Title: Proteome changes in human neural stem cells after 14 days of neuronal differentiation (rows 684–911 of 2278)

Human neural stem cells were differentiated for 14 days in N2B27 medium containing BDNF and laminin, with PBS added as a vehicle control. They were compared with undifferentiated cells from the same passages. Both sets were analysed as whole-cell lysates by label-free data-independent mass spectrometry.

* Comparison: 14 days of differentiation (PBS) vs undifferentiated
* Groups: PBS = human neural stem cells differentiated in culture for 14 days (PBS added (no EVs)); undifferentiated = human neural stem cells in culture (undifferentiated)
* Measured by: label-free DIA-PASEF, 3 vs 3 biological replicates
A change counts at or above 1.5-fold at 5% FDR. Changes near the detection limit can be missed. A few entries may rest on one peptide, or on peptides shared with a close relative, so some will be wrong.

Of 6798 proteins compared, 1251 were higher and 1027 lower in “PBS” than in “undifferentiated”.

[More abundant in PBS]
DCLK1 (Serine/threonine-protein kinase DCLK1): 2.8-fold, q=1e-06; SLC35A1 (CMP-sialic acid transporter): 2.8-fold, q=0.001; FXYD6 (FXYD domain-containing ion transport regulator 6): 2.8-fold, q=0.002; GLCCI1 (Glucocorticoid-induced transcript 1 protein): 2.8-fold, q=0.0004; GNA11 (Guanine nucleotide-binding protein subunit alpha-11): 2.8-fold, q=1e-06; GSTA4 (Glutathione S-transferase A4): 2.8-fold, q=0.0003; FN3K (Fructosamine-3-kinase): 2.8-fold, q=1e-05; PTBP2 (Polypyrimidine tract-binding protein 2): 2.8-fold, q=4e-07; MAGI2 (Membrane-associated guanylate kinase, WW and PDZ domain-containing protein 2): 2.8-fold, q=0.0002; SNX30 (Sorting nexin-30): 2.8-fold, q=7e-06; SIRT2 (NAD-dependent protein deacetylase sirtuin-2): 2.8-fold, q=5e-06; PRMT2 (Protein arginine N-methyltransferase 2): 2.8-fold, q=0.0005; DPYSL3 (Dihydropyrimidinase-related protein 3): 2.7-fold, q=3e-07; NLGN4X (Neuroligin-4, X-linked): 2.7-fold, q=8e-07; PPP2R5B (Serine/threonine-protein phosphatase 2A 56 kDa regulatory subunit beta isoform): 2.7-fold, q=2e-05; ENPP4 (Bis(5'-adenosyl)-triphosphatase ENPP4): 2.7-fold, q=2e-05; HSDL1 (Inactive hydroxysteroid dehydrogenase-like protein 1): 2.7-fold, q=5e-06; GRIP1 (Glutamate receptor-interacting protein 1): 2.7-fold, q=1e-06; APLP1 (Amyloid beta precursor like protein 1): 2.7-fold, q=0.0005; SDCCAG8 (Serologically defined colon cancer antigen 8): 2.7-fold, q=0.03; SUGP2 (SURP and G-patch domain-containing protein 2): 2.7-fold, q=5e-07; CD99L2 (CD99 antigen-like protein 2): 2.7-fold, q=4e-05; SPTBN2 (Spectrin beta chain, non-erythrocytic 2): 2.7-fold, q=1e-06.
PPP3CB (Serine/threonine-protein phosphatase 2B catalytic subunit beta isoform): 2.7-fold, q=1e-06; ABAT (4-aminobutyrate aminotransferase, mitochondrial): 2.7-fold, q=5e-07; NLGN3 (Neuroligin-3): 2.7-fold, q=0.0001; SLC35E2B (Solute carrier family 35 member E2B): 2.7-fold, q=0.0002; TRIM46 (Tripartite motif-containing protein 46): 2.7-fold, q=6e-06; CORO1A (Coronin-1A): 2.7-fold, q=2e-06; ADGRL3 (Adhesion G protein-coupled receptor L3): 2.7-fold, q=3e-06; WASF1 (Actin-binding protein WASF1): 2.7-fold, q=1e-06; NDRG2 (Protein NDRG2): 2.7-fold, q=0.0004; DSN1 (Kinetochore-associated protein DSN1 homolog): 2.7-fold, q=0.002; WDR37 (WD repeat-containing protein 37): 2.7-fold, q=2e-06; LINGO1 (Leucine-rich repeat and immunoglobulin-like domain-containing nogo receptor-interacting protein 1): 2.7-fold, q=1e-05; PLXNB1 (Plexin-B1): 2.6-fold, q=3e-06; HIP1R (Huntingtin-interacting protein 1-related protein): 2.6-fold, q=6e-07; SCAMP1 (Secretory carrier-associated membrane protein 1): 2.6-fold, q=6e-06; ASIC1 (Acid-sensing ion channel 1): 2.6-fold, q=0.002; PGM2L1 (Glucose 1,6-bisphosphate synthase): 2.6-fold, q=3e-07; NAP1L5 (Nucleosome assembly protein 1-like 5): 2.6-fold, q=1e-05; MYO18A (Unconventional myosin-XVIIIa): 2.6-fold, q=4e-07; CNIH2 (Protein cornichon homolog 2): 2.6-fold, q=0.0005; SH2B1 (SH2B adapter protein 1): 2.6-fold, q=0.0004; SDC3 (Syndecan-3): 2.6-fold, q=0.0001; THSD7A (Thrombospondin type-1 domain-containing protein 7A): 2.6-fold, q=0.003.
GPC1 (Glypican-1): 2.6-fold, q=4e-05; CLASP2 (CLIP-associating protein 2): 2.6-fold, q=1e-06; SEMA4D (Semaphorin-4D): 2.6-fold, q=0.0008; MVB12B (Multivesicular body subunit 12B): 2.6-fold, q=6e-05; CADM4 (Cell adhesion molecule 4): 2.6-fold, q=2e-07; PPP1R9B (Neurabin-2): 2.6-fold, q=5e-07; CNRIP1 (CB1 cannabinoid receptor-interacting protein 1): 2.6-fold, q=0.0009; WDR91 (WD repeat-containing protein 91): 2.6-fold, q=0.002; RTN4 (Reticulon-4): 2.5-fold, q=7e-07; HINT3 (Adenosine 5'-monophosphoramidase HINT3): 2.5-fold, q=4e-06; EHBP1 (EH domain-binding protein 1): 2.5-fold, q=7e-06; FYN (Tyrosine-protein kinase Fyn): 2.5-fold, q=3e-05; DIP2B (Disco-interacting protein 2 homolog B): 2.5-fold, q=3e-06; NDRG4 (Protein NDRG4): 2.5-fold, q=2e-06; KLC4 (Kinesin light chain 4): 2.5-fold, q=5e-07; WNT4 (Protein Wnt-4): 2.5-fold, q=0.02; ARL8A (ADP-ribosylation factor-like protein 8A): 2.5-fold, q=1e-05; MEGF9 (Multiple epidermal growth factor-like domains protein 9): 2.5-fold, q=2e-05; PRUNE1 (Exopolyphosphatase PRUNE1): 2.5-fold, q=0.0001; IRGQ (Immunity-related GTPase family Q protein): 2.5-fold, q=2e-06; PHYHIPL (Phytanoyl-CoA hydroxylase-interacting protein-like): 2.5-fold, q=6e-07; TRIM36 (E3 ubiquitin-protein ligase TRIM36): 2.5-fold, q=4e-06; KALRN (Kalirin): 2.5-fold, q=0.0008.
PRKCG (Protein kinase C gamma type): 2.5-fold, q=0.002; AK1 (Adenylate kinase isoenzyme 1): 2.5-fold, q=3e-07; DNER (Delta and Notch-like epidermal growth factor-related receptor): 2.5-fold, q=0.03; STX7 (Syntaxin-7): 2.5-fold, q=8e-06; STK32C (Serine/threonine-protein kinase 32C): 2.5-fold, q=0.003; PTPRJ (Receptor-type tyrosine-protein phosphatase eta): 2.5-fold, q=0.0005; CAMSAP3 (Calmodulin-regulated spectrin-associated protein 3): 2.5-fold, q=2e-05; SCAI (Protein SCAI): 2.5-fold, q=7e-05; DPF1 (Zinc finger protein neuro-d4): 2.5-fold, q=2e-06; LMBRD1 (Lysosomal cobalamin transport escort protein LMBD1): 2.5-fold, q=0.0009; SLC25A46 (Mitochondrial outer membrane protein SLC25A46): 2.5-fold, q=0.0001; TPPP3 (Tubulin polymerization-promoting protein family member 3): 2.5-fold, q=2e-05; HRAS (GTPase HRas): 2.5-fold, q=1e-06; AHDC1 (Transcription factor Gibbin): 2.5-fold, q=0.006; CEP170 (Centrosomal protein of 170 kDa): 2.5-fold, q=2e-06; MICAL3 ([F-actin]-monooxygenase MICAL3): 2.5-fold, q=1e-05; RALA (Ras-related protein Ral-A): 2.5-fold, q=3e-06; VANGL2 (Vang-like protein 2): 2.5-fold, q=1e-06; SLC44A2 (Choline transporter-like protein 2): 2.4-fold, q=7e-06; TSPAN5 (Tetraspanin-5): 2.4-fold, q=0.001; SLC1A3 (Excitatory amino acid transporter 1): 2.4-fold, q=2e-06; UBTD2 (Ubiquitin domain-containing protein 2): 2.4-fold, q=0.0007; MADD (MAP kinase-activating death domain protein): 2.4-fold, q=1e-05.
CEP170B (Centrosomal protein of 170 kDa protein B): 2.4-fold, q=0.0006; KBTBD11 (Kelch repeat and BTB domain-containing protein 11): 2.4-fold, q=1e-06; SEC61A2 (Protein transport protein Sec61 subunit alpha isoform 2): 2.4-fold, q=3e-05; EBF3 (Transcription factor COE3): 2.4-fold, q=2e-06; SLC1A4 (Neutral amino acid transporter A): 2.4-fold, q=1e-05; CLSTN3 (Calsyntenin-3): 2.4-fold, q=0.0001; TBC1D10B (TBC1 domain family member 10B): 2.4-fold, q=2e-05; GNAS (Guanine nucleotide-binding protein G(s) subunit alpha isoforms short): 2.4-fold, q=1e-05; BNIP3L (BCL2/adenovirus E1B 19 kDa protein-interacting protein 3-like): 2.4-fold, q=0.002; VGF (Neurosecretory protein VGF): 2.4-fold, q=0.0009; BLTP3B (Bridge-like lipid transfer protein family member 3B): 2.4-fold, q=0.04; EPHB3 (Ephrin type-B receptor 3): 2.4-fold, q=8e-06; TMCC1 (Transmembrane and coiled-coil domains protein 1): 2.4-fold, q=0.0008; RAB3B (Ras-related protein Rab-3B): 2.4-fold, q=0.0005; ZFHX2 (Zinc finger homeobox protein 2): 2.4-fold, q=0.002; IQSEC1 (IQ motif and SEC7 domain-containing protein 1): 2.4-fold, q=2e-05; DMXL2 (DmX-like protein 2): 2.4-fold, q=2e-06; PLCD1 (1-phosphatidylinositol 4,5-bisphosphate phosphodiesterase delta-1): 2.4-fold, q=1e-06; PPP3R1 (Calcineurin subunit B type 1): 2.4-fold, q=2e-06; SPOCK1 (Testican-1): 2.4-fold, q=0.03; INSR (Insulin receptor): 2.4-fold, q=0.006; ALDOC (Fructose-bisphosphate aldolase C): 2.4-fold, q=3e-05.

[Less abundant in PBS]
PXN (Paxillin): 2.3-fold, q=6e-05; CAPG (Macrophage-capping protein): 2.3-fold, q=0.003; H1-5 (Histone H1.5): 2.3-fold, q=0.003; ANLN (Anillin): 2.3-fold, q=0.006; SORBS3 (Vinexin): 2.3-fold, q=0.0001; FBLIM1 (Filamin-binding LIM protein 1): 2.3-fold, q=0.0003; PHLDB2 (Pleckstrin homology-like domain family B member 2): 2.3-fold, q=0.0001; SEC61B (Protein transport protein Sec61 subunit beta): 2.3-fold, q=3e-05; CHST14 (Carbohydrate sulfotransferase 14): 2.3-fold, q=3e-05; TPM1 (Tropomyosin alpha-1 chain): 2.3-fold, q=4e-05; S100A13 (Protein S100-A13): 2.3-fold, q=0.0002; CENPV (Centromere protein V): 2.3-fold, q=1e-05.
CKAP2 (Cytoskeleton-associated protein 2): 2.2-fold, q=0.0001; RNF181 (E3 ubiquitin-protein ligase RNF181): 2.2-fold, q=0.003; SMYD2 (N-lysine methyltransferase SMYD2): 2.2-fold, q=0.009; CDC42EP1 (Cdc42 effector protein 1): 2.2-fold, q=0.0001; CDCA8 (Borealin): 2.2-fold, q=0.0002; UBE2T (Ubiquitin-conjugating enzyme E2 T): 2.2-fold, q=6e-06; PXDN (Peroxidasin homolog): 2.2-fold, q=4e-06; ALKBH7 (Alpha-ketoglutarate-dependent dioxygenase alkB homolog 7, mitochondrial): 2.2-fold, q=0.03; GALNT7 (N-acetylgalactosaminyltransferase 7): 2.2-fold, q=2e-06; LMCD1 (LIM and cysteine-rich domains protein 1): 2.2-fold, q=1e-05; AURKB (Aurora kinase B): 2.2-fold, q=0.0003; ARID3B (AT-rich interactive domain-containing protein 3B): 2.2-fold, q=3e-06.
MYBBP1A (Myb-binding protein 1A): 2.2-fold, q=5e-06; DPY30 (Protein dpy-30 homolog): 2.2-fold, q=5e-05; DHCR24 (Delta(24)-sterol reductase): 2.2-fold, q=5e-06; ZNF217 (Zinc finger protein 217): 2.2-fold, q=0.03; CDKN1A (Cyclin-dependent kinase inhibitor 1): 2.2-fold, q=0.001; PARVA (Alpha-parvin): 2.2-fold, q=5e-06; COLGALT1 (Procollagen galactosyltransferase 1): 2.2-fold, q=4e-06; LIMA1 (LIM domain and actin-binding protein 1): 2.2-fold, q=5e-06; GSTO1 (Glutathione S-transferase omega-1): 2.2-fold, q=5e-06; FPGS (Folylpolyglutamate synthase, mitochondrial): 2.2-fold, q=0.0006; DNTTIP2 (Deoxynucleotidyltransferase terminal-interacting protein 2): 2.2-fold, q=9e-05; CMC2 (COX assembly mitochondrial protein 2 homolog): 2.2-fold, q=0.0002.
MCM5 (DNA replication licensing factor MCM5): 2.2-fold, q=1e-05; DCAF13 (DDB1- and CUL4-associated factor 13): 2.2-fold, q=7e-06; ZNHIT3 (Zinc finger HIT domain-containing protein 3): 2.2-fold, q=0.0001; HAUS1 (HAUS augmin-like complex subunit 1): 2.2-fold, q=0.001; FKBP10 (Peptidyl-prolyl cis-trans isomerase FKBP10): 2.2-fold, q=1e-06; CCND1 (G1/S-specific cyclin-D1): 2.2-fold, q=2e-05; PES1 (Pescadillo homolog): 2.2-fold, q=1e-05; FTL (Ferritin light chain): 2.2-fold, q=0.0002; PGR (Progesterone receptor): 2.2-fold, q=0.003; RRP15 (RRP15-like protein): 2.2-fold, q=0.0001; TMEM123 (Porimin): 2.2-fold, q=5e-06; UTP4 (U3 small nucleolar RNA-associated protein 4 homolog): 2.2-fold, q=1e-05.
INIP (SOSS complex subunit C): 2.2-fold, q=0.001; AHNAK (Neuroblast differentiation-associated protein AHNAK): 2.2-fold, q=7e-05; CNN3 (Calponin-3): 2.2-fold, q=5e-06; IQGAP3 (Ras GTPase-activating-like protein IQGAP3): 2.2-fold, q=7e-05; ASNS (Asparagine synthetase [glutamine-hydrolyzing]): 2.2-fold, q=3e-06; KPNA2 (Importin subunit alpha-1): 2.2-fold, q=1e-05; NOB1 (RNA-binding protein NOB1): 2.2-fold, q=6e-06; NOLC1 (Nucleolar and coiled-body phosphoprotein 1): 2.1-fold, q=3e-06; TBRG4 (FAST kinase domain-containing protein 4): 2.1-fold, q=1e-05; ZNHIT6 (Box C/D snoRNA protein 1): 2.1-fold, q=0.005; CMSS1 (Protein CMSS1): 2.1-fold, q=0.0001; ISY1 (Pre-mRNA-splicing factor ISY1 homolog): 2.1-fold, q=0.0002.
WDR36 (WD repeat-containing protein 36): 2.1-fold, q=3e-06; P4HA1 (Prolyl 4-hydroxylase subunit alpha-1): 2.1-fold, q=7e-06; RSU1 (Ras suppressor protein 1): 2.1-fold, q=2e-06; H1-0 (Histone H1.0): 2.1-fold, q=0.02; PAWR (PRKC apoptosis WT1 regulator protein): 2.1-fold, q=0.0004; SKI (Ski oncogene): 2.1-fold, q=2e-05; SSNA1 (Microtubule nucleation factor SSNA1): 2.1-fold, q=0.003; RHOC (Rho-related GTP-binding protein RhoC): 2.1-fold, q=2e-05; ATAD2 (ATPase family AAA domain-containing protein 2): 2.1-fold, q=0.008; KHDRBS3 (KH domain-containing, RNA-binding, signal transduction-associated protein 3): 2.1-fold, q=2e-06; PEX3 (Peroxisomal biogenesis factor 3): 2.1-fold, q=0.02; CPNE4 (Copine-4): 2.1-fold, q=0.01.
STON1 (Stonin-1): 2.1-fold, q=9e-05; RPL7L1 (Ribosomal protein uL30-like): 2.1-fold, q=1e-05; ABCG2 (Broad substrate specificity ATP-binding cassette transporter ABCG2): 2.1-fold, q=0.0009; CYB5B (Cytochrome b5 type B): 2.1-fold, q=0.0001; ZNF664 (Zinc finger protein 664): 2.1-fold, q=0.04; MCM4 (DNA replication licensing factor MCM4): 2.1-fold, q=6e-06; MKI67 (Proliferation marker protein Ki-67): 2.1-fold, q=2e-05; CHAF1A (Chromatin assembly factor 1 subunit A): 2.1-fold, q=7e-06; GLUL (Glutamine synthetase): 2.1-fold, q=1e-05; CSRP2 (Cysteine and glycine-rich protein 2): 2.1-fold, q=3e-05; RIF1 (Telomere-associated protein RIF1): 2.1-fold, q=3e-05; SMARCD2 (SWI/SNF-related matrix-associated actin-dependent regulator of chromatin subfamily D member 2): 2.1-fold, q=1e-05.
FTSJ3 (pre-rRNA 2'-O-ribose RNA methyltransferase FTSJ3): 2.1-fold, q=2e-05; MRPL33 (Large ribosomal subunit protein bL33m): 2.1-fold, q=0.0004; ALDH18A1 (Delta-1-pyrroline-5-carboxylate synthase): 2.1-fold, q=3e-06; EPHA2 (Ephrin type-A receptor 2): 2.1-fold, q=3e-05; PNO1 (RNA-binding protein PNO1): 2.1-fold, q=0.001; PUM3 (Pumilio homolog 3): 2.1-fold, q=4e-05; PDLIM1 (PDZ and LIM domain protein 1): 2.1-fold, q=4e-06; PSME3 (Proteasome activator complex subunit 3): 2.1-fold, q=2e-06; UTP18 (U3 small nucleolar RNA-associated protein 18 homolog): 2.1-fold, q=6e-05; REEP4 (Receptor expression-enhancing protein 4): 2.1-fold, q=0.001; LRRK1 (Leucine-rich repeat serine/threonine-protein kinase 1): 2.1-fold, q=0.0003; MAP2K1 (Dual specificity mitogen-activated protein kinase kinase 1): 2.1-fold, q=5e-06.
KIF2C (Kinesin-like protein KIF2C): 2.1-fold, q=0.0003; LIN28A (Protein lin-28 homolog A): 2.1-fold, q=0.0003; CIP2A (Protein CIP2A): 2.1-fold, q=3e-05; LPCAT2 (Lysophosphatidylcholine acyltransferase 2): 2.1-fold, q=0.0005; TUBB6 (Tubulin beta-6 chain): 2.1-fold, q=8e-06; PPP2R1B (Serine/threonine-protein phosphatase 2A 65 kDa regulatory subunit A beta isoform): 2.1-fold, q=6e-06; TAF10 (Transcription initiation factor TFIID subunit 10): 2.1-fold, q=0.003; PPAN (Suppressor of SWI4 1 homolog): 2.1-fold, q=0.006; SQSTM1 (Sequestosome-1): 2.1-fold, q=7e-05; RAB32 (Ras-related protein Rab-32): 2.1-fold, q=0.01; WDR43 (WD repeat-containing protein 43): 2.1-fold, q=8e-06; TPT1 (Translationally-controlled tumor protein): 2.1-fold, q=3e-06.
SOWAHC (Ankyrin repeat domain-containing protein SOWAHC): 2.1-fold, q=0.001; USP1 (Ubiquitin carboxyl-terminal hydrolase 1): 2.1-fold, q=0.02; GLS (Glutaminase kidney isoform, mitochondrial): 2.1-fold, q=0.0001; RPL9 (Large ribosomal subunit protein uL6): 2.1-fold, q=0.0002; IPO4 (Importin-4): 2.1-fold, q=2e-06; GALNT17 (Polypeptide N-acetylgalactosaminyltransferase 17): 2.1-fold, q=0.0001.